# Mycobacterium tuberculosis rpsB Small ribosomal subunit protein uS2

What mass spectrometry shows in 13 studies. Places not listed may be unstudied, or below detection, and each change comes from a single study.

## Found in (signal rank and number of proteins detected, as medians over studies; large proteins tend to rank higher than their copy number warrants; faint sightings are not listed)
- cultured cells: #110 of 2000 (11 studies, middle half 76 to 140)

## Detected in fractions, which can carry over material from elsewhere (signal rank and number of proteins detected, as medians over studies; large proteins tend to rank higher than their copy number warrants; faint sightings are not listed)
- cultured cells, inner membrane domain: #44 of 570 (1 study)

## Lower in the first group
- culture filtrate of Mycobacterium tuberculosis clinical isolate S169 cultures; acid stress pH 4.5 vs pH 6.5: 4.5× (n=3)